== Homo sapiens DROSHA, Ribonuclease 3 ==

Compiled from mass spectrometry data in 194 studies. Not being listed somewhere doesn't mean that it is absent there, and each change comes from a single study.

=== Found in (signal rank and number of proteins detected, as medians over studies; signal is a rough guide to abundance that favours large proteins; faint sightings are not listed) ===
* 143B cells  #1500 of 4500 (1 study)
* A2780 cells  #2300 of 7300 (1 study)
* D283 Med cells  #3000 of 9600 (1 study)
* BT-20 cells  #3100 of 8100 (1 study)
* PANC-1 cells  #3400 of 8500 (2 studies, 2200 to 4600)
* Flp-In T-REx 293 cells  #3500 of 8300 (1 study)
* Jurkat cells  #3500 of 8100 (4 studies, 2700 to 5800)
* AML cells  #3200 of 6600 (1 study)
* 1321N1 cells  #4100 of 11000 (1 study)
* MDA-MB-468 cells  #4200 of 11000 (1 study)
* TEX cells  #3400 of 6800 (1 study)
* T-REx-293 cells  #4000 of 8900 (1 study)
* LM2 cells  #3700 of 7400 (1 study)
* lymphoma cell lines  #4200 of 9100 (1 study)
* cervical squamous cell carcinoma cells  #3600 of 6300 (1 study)
* K562 cells  #3800 of 7100 (11 studies, middle half 3100 to 4500)
* HLE-B3 cells  #3100 of 4600 (1 study)
* H460 cells  #3700 of 6500 (1 study)
* 1BR3-hTERT cells  #4000 of 7400 (1 study)
* KBM-7 cells  #4000 of 7500 (1 study)
* NALM-6 cells  #4200 of 8100 (1 study)
* NCI-H1568 cells  #4000 of 7200 (1 study)
* CD4+ T cells  #4100 of 7700 (1 study)
* iPSC-derived neural cells  #4400 of 8300 (1 study)
* Huh7 cells  #4800 of 9800 (3 studies, 4000 to 6300)
* MM.1S cells  #4400 of 8300 (1 study)
* NCI-H929 cells  #4500 of 8500 (1 study)
* HEK293 cells  #4100 of 7200 (21 studies, middle half 3700 to 4400)
* JJN-3 cells  #4500 of 8400 (1 study)
* THP-1 cells (Homo sapiens with Semliki Forest virus)  #3400 of 4900 (1 study)
* SK-MEL-28 cells  #5100 of 11000 (1 study)
* SUM159PT cells  #4100 of 6800 (2 studies, 3600 to 4600)
* LS180 cells  #5200 of 11000 (1 study)
* HAP1 cells  #4300 of 7100 (6 studies, 3300 to 5400)
* KM12L4a cells  #3800 of 5600 (1 study)
* HL-60 cells  #3800 of 5600 (2 studies, 3600 to 3900)
* NB4 cells  #3900 of 6000 (1 study)
* KYSE-270 cells  #4600 of 8300 (1 study)
* T-ALL cells  #4400 of 7500 (1 study)
* A673 cells  #4000 of 6300 (1 study)
* RC-K8 cells  #4500 of 7800 (1 study)
* HEK293T cells  #4400 of 7300 (14 studies, middle half 4100 to 4900)
* A549 cells (Homo sapiens with Simian adenovirus Y25 with Severe acute respiratory syndrome coronavirus 2)  #4100 of 6400 (1 study)
* TIG-3 cells  #4200 of 6700 (1 study)
* HUVEC-CS cells  #4000 of 5900 (1 study)
* MAST109 cells  #4800 of 8700 (1 study)
* embryonic stem cells  #5000 of 9000 (3 studies, 3900 to 5300)
* Flp-In 293 cells  #4600 of 7700 (1 study)
* HEK293 Flp-In cells  #4800 of 8400 (1 study)
* induced pluripotent stem cells  #4700 of 7800 (10 studies, middle half 4500 to 5100)
* MD55A3 cells  #4600 of 7700 (1 study)
* Hep3B2.1-7 cells  #4300 of 6600 (1 study)
* HT-1080 cells  #4900 of 8500 (2 studies, 4700 to 5100)
* MCF7 and T47D cells  #4600 of 7400 (1 study)
* foreskin fibroblasts  #5100 of 9000 (1 study)
* iPSC-derived neuronal cells  #4700 of 7600 (1 study)
* Mast97 cells  #5100 of 8700 (1 study)
* SNU-C5 cells (Homo sapiens with Escherichia coli)  #5200 of 9100 (1 study)
* induced neurons  #4900 of 8100 (2 studies, 4500 to 5300)
* U937 cells  #4700 of 7300 (1 study)
* iPSC-derived cardiomyocytes  #5100 of 8500 (2 studies, 4100 to 6000)
* cultured cancer cells  #5000 of 8300 (1 study)
* SNU-C5 cells  #4900 of 8000 (1 study)
* pancreatic islets  #4600 of 6900 (1 study)
* pancreatic cancer cells  #4400 of 6300 (1 study)
* 293T cells (Homo sapiens with Severe acute respiratory syndrome coronavirus 2)  #4800 of 7600 (1 study)
* SNU-423 cells  #4500 of 6600 (1 study)
* Huh7 cells (Homo sapiens with Severe acute respiratory syndrome coronavirus 2)  #4800 of 7600 (1 study)
* OV231 cells  #4700 of 7200 (1 study)
* MCF7 cells  #4900 of 7800 (7 studies, 440 to 5700)
* KCNR cells  #5200 of 8700 (1 study)
* 293T cells  #4800 of 7600 (1 study)
* exocrine pancreas  #4600 of 6700 (1 study)
* Merkel cell carcinoma xenograft tumor (Homo sapiens with Mus musculus)  #5800 of 11000 (1 study)
* SEM cells  #5100 of 8100 (1 study)
* HCT116 cells  #5200 of 8500 (6 studies, 4100 to 5600)
* SU.86.86 cells  #5000 of 7900 (1 study)
* HepG2 cells  #5100 of 8000 (4 studies, 3000 to 5500)
* MFM223 and MDA-MB-231 cells  #4700 of 6900 (1 study)
* A375 cells  #5100 of 8000 (3 studies, 2700 to 5500)
* MDA-MB-231 cells  #5600 of 9500 (2 studies, 5400 to 5800)
* MIA PaCa-2 cells  #4900 of 7400 (2 studies, 4000 to 5800)
* trophectoderm-like cells  #5300 of 8600 (1 study)
* LNCaP cells  #5400 of 8800 (1 study)
* glioma stem cells  #5300 of 8500 (2 studies, 3800 to 6800)
* SH-SY5Y cells  #5600 of 9400 (4 studies, 4800 to 5700)
* HaCaT cells  #5300 of 8400 (1 study)
* glioblastoma cells  #4900 of 7200 (1 study)
* BE(2)-C cells  #5000 of 7400 (1 study)
* U2OS cells  #5400 of 8300 (4 studies, 4700 to 6300)
* embryoid bodies  #5000 of 7200 (1 study)
* 22Rv1 cells  #5100 of 7300 (1 study)
* OCI-Ly1 cells  #5300 of 7900 (1 study)
* A549 cells  #5300 of 8000 (2 studies, 4100 to 6500)
* melanoma cells  #5100 of 7400 (1 study)
* NCI-H660 cells  #5900 of 9500 (1 study)
* MEL202 R625G-DEG cells  #5400 of 7900 (1 study)
* ovarian tumor  #5700 of 8900 (1 study)
* HMC3 cells  #5500 of 8100 (2 studies, 5300 to 5700)
* OVCAR-3 cells  #5700 of 8700 (2 studies, 4600 to 6800)
* prostate cancer cells  #6000 of 9600 (1 study)
* A549 cells (Homo sapiens with Influenza A virus)  #5700 of 8600 (1 study)
* IMR-90 cells  #5700 of 8500 (1 study)
* PC-3 cells  #6000 of 9000 (1 study)
* HT-29 cells  #6100 of 9100 (3 studies, 4100 to 6600)
* kidney tubular epithelial cells  #6300 of 9200 (1 study)

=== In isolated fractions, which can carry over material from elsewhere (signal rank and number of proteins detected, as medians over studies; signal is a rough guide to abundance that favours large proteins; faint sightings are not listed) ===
* RPE1 cells, chromatin  #1300 of 4600 (1 study)

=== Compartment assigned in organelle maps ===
* nucleus  U2OS cells, NCI-H1568 cells, NCI-H1975 cells, NCI-H2009 cells, NCI-H727 cells, Flp-In 293 cells
* high-density nucleosol, including ribosome  HCC827 cells, MCF7 cells, NCI-H322 cells, U251 cells

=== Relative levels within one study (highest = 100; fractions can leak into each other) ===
* HEK293T cells 100, Jurkat cells 93, SK-N-AS cells 73, CAL-33 cells 47

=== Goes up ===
* human 22Rv1 prostate cancer cells vs human RWPE-1 benign prostate epithelial cells | 22Rv1 prostate cancer cells vs benign RWPE-1 cells, both in MEM | 1.7x (n=3)
* primary B cells isolated from human peripheral blood and cultured | EBV infection (4 days) vs uninfected | 1.4x (n=3)
* crude chromatin fraction of human HEK293 cells | heat shock vs control | 1.9x (n=3)
* crude chromatin fraction of human HEK293 cells | heat shock followed by recovery vs control | 1.9x (n=3)
* human HEK293 wild-type cells | hypoxia (1% O2, 1 week) vs normoxia (21% O2) | 1.5x (n=3)
* H9 human embryonic stem cells differentiating into induced neurons by NGN2 induction | day 8 vs day 0 of neuronal differentiation | 1.8x (n=2)
* H9 human embryonic stem cells differentiating into induced neurons by NGN2 induction | day 10 vs day 0 of neuronal differentiation | 1.9x (n=2)
* H9 human embryonic stem cells differentiating into induced neurons by NGN2 induction | day 12 vs day 0 of neuronal differentiation | 1.3x (n=2)
* human induced pluripotent stem cells 201B7 vs human dermal fibroblasts HDF1388 in culture | iPSC 201B7 vs parental dermal fibroblasts | 2.7x (n=3)
* early-stage non-small cell lung cancer tumours | large cell neuroendocrine carcinoma vs adenocarcinoma | 1.4x (n=10)
* human MCF-7 breast cancer cells FACS-sorted from 3D spheroids | co-culture with neural progenitor cells vs spheroids alone | 1.7x (n=4)
* human ReNcell neural stem cells differentiated into neurons | day 18 vs day 0 of neuronal induction, 3D culture | 1.4x (n=2)
* human SKOV3-IP1 ovarian cancer cells | 500 nM decitabine vs untreated | quantified only in decitabine (n=3)

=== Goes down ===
* human 1BR3-hTERT immortalized fibroblasts | 6 Gy irradiation (48 h) vs untreated, in PBRM1 knockout cells | 1.5x (n=2)
* human A375 melanoma cells | vemurafenib (24 h) vs untreated | 1.6x (n=3)
* human A375 melanoma cells | CR-1-31-B (10 nM, 36 h) vs DMSO | 2.1x (n=4)
* BRAF-inhibitor-resistant human A375R melanoma cells selected with PLX4032 | CR-1-31-B (10 nM, 36 h) vs DMSO | 1.7x (n=4)
* adrenal gland tissue from children | adrenocortical tumour vs normal adrenal tissue | 5.8x (n=32)
* human BT474 breast cancer cells | 20 µM E2 vs untreated | 1.6x (n=4)
* 10-week cortical organoids differentiated from human induced pluripotent stem cells vs human induced pluripotent stem cells (UCLiOO017-A-1 line) | cortical organoids (IDMA medium) vs undifferentiated iPSCs | 3.4x (n=3)
* patient-derived GNS166 glioma stem cells cultured as adherent neural stem cell cultures | 5 µM FRB56 vs untreated | 1.7x (n=4)
* NP-40-insoluble fraction of human IMR90 lung fibroblasts | replicative senescent vs proliferative | 1.6x (n=4)
* NP-40-soluble fraction of human IMR90 lung fibroblasts | replicative senescent vs proliferative | 4.7x (n=4)
* total lysate of human IMR90 lung fibroblasts | replicative senescent vs proliferative | 1.7x (n=4)
* proliferative early-passage human IMR90 lung fibroblasts | DMAG-17 (3 days) vs untreated | 1.7x (n=3)
* proliferative early-passage human IMR90 lung fibroblasts | serum starvation (0.01% FBS, 1 day) vs complete medium | 1.8x (n=3)
* human IMR90 lung fibroblasts | replicative senescence vs proliferative cells | 1.5x (n=4)
* human iPSC-derived cells carrying doxycycline-inducible NGN2, cultured feeder-free | day 7 of neuronal induction vs undifferentiated iPSCs | 1.5x (n=3)
* human iPSC-derived endothelial cells vs human induced pluripotent stem cells | iPSC-derived endothelial cells (day 21) vs undifferentiated iPSCs | 5.1x (n=3)
* human induced pluripotent stem cells differentiated into keratinocytes in culture | day 17 of differentiation vs day 0 | 1.6x (n=5)
* human KOLF2.1J iPSCs differentiated into neurons in culture | day 10 of neuronal differentiation vs undifferentiated iPSCs | 1.9x (n=5)
* human KOLF2.1J iPSCs differentiated into neurons in culture | day 14 of neuronal differentiation vs undifferentiated iPSCs | 2.2x (n=5)
* human KOLF2.1J iPSCs differentiated into neurons in culture | day 21 of neuronal differentiation vs undifferentiated iPSCs | 2x (n=5)
* human KOLF2.1J iPSCs differentiated into neurons in culture | day 28 of neuronal differentiation vs undifferentiated iPSCs | 3.2x (n=5)
* NP-40-soluble proteins of human K562 cells | heat shock (1 h recovery) vs mock shock | 1.4x (n=3)
* human LNCaP cells grown in charcoal-stripped serum medium | 10 nM R1881 vs ethanol vehicle | 2x (n=3)
* human MDA-MB-231 breast cancer cells | palbociclib (7 days) vs DMSO, in serum-containing medium | 2.1x (n=2)
* human MDA-MB-231 breast cancer cells | palbociclib (7 days) vs DMSO, serum-free medium for the last 24 h | 1.5x (n=3)
* human MOLM-14 acute myeloid leukemia cells | 100 nM crenolanib vs DMSO control | 1.5x (n=3)
* human MOLM-14 acute myeloid leukemia cells | crenolanib plus HPI-1 combination vs DMSO control | 1.3x (n=3)
* human NB1 neuroblastoma cells | ALKAL2 with lorlatinib vs ALKAL2 alone, 24 h | 1.5x (n=2)
* human PANC-1 pancreatic cancer cells | RMC-7977 (168 h) vs DMSO | 1.6x (n=3)
* human PaTu-8902 pancreatic cancer cells | 5 uM brequinar (7 days) vs DMSO | 1.3x (n=3)
* human PC3 cells | compound T (48 h) vs DMSO | 1.6x (n=3)
* human RC-K8 lymphoma cell clones | ZNF217 knockout vs wild type | 1.4x (n=4)
* human ReNcell neural stem cells differentiated into neurons | day 3 vs day 0 of neuronal induction, 2D culture | 1.5x (n=2)
* human ReNcell neural stem cells differentiated into neurons | day 8 vs day 0 of neuronal induction, 2D culture | 1.5x (n=2)
* human ReNcell neural stem cells differentiated into neurons | day 18 vs day 0 of neuronal induction, 2D culture | 1.5x (n=2)
* in vitro differentiated human SGBS adipocytes | 10 µM TBBPA vs DMSO (8 days) | 1.6x (n=4)
* human SH-SY5Y neuroblastoma cells | differentiation for 10 days vs undifferentiated, wild type | 1.8x (n=3)

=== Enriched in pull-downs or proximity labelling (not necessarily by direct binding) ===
* streptavidin pull-downs of biotinylated proteins from fixed human cultured cells | XIST RNA FISH+ labeling vs control | 2.4x (n=3)
* streptavidin pull-downs of APEX2 proximity-labelled proteins from MIB1 knockout human Hap1 cells stably expressing APEX2 fusion proteins | MIB1-APEX2 vs APEX2-mKate, both uninfected | 2.9x (n=3)
* streptavidin pull-downs from human HEK293T cells transiently expressing BirA* fusion proteins | BirA*-CoREST1 pull-down vs BirA*-NLS | 3x (n=3)
* streptavidin pull-downs of biotinylated proteins from live human HEK293T cells expressing APEX2 constructs | APEX2-lamin A fusion vs free APEX2 | 2.1x (n=4)
* streptavidin pull-downs of biotinylated proteins from human HEK293 T-REx cells expressing miniTurboID-V5 | PRICKLE2 miniTurboID vs miniTurboID alone | 4.9x (n=5)
* streptavidin pull-downs of biotinylated proteins from human HEK293 T-REx cells expressing miniTurboID-V5 | PRICKLE3 miniTurboID vs miniTurboID alone | 4.2x (n=5)
* His6-tagged bait pull-downs on m-IMAC columns from human MCF-7 cell lysate | His6-Max pull-down vs His6-GFP control pull-down | 2.8x (n=3, technical repeats)

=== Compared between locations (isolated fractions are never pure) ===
* Homo sapiens HEK293F cells | nuclear fraction vs cytoplasmic fraction | quantified only in nucleus input (n=4)
* human neural stem cells | nucleus vs cytosol | 1.5x lower (n=4)

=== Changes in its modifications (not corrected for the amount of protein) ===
* S357 phosphorylation (Q9NRR4): human 5637 bladder cancer cells | hypoxia and glucose deprivation vs normoxia and glucose-replete | 3.2x higher (n=3)
* S807 phosphorylation (Q9NRR4): human RPE-1 retinal pigment epithelial cells | DYRK1A(WT)-SFB overexpression vs parental | 2.2x lower (n=4)
* S807 phosphorylation (Q9NRR4): human RPE-1 retinal pigment epithelial cells | kinase-dead DYRK1A(K188R)-SFB vs wild-type DYRK1A-SFB overexpression | 1.9x higher (n=4)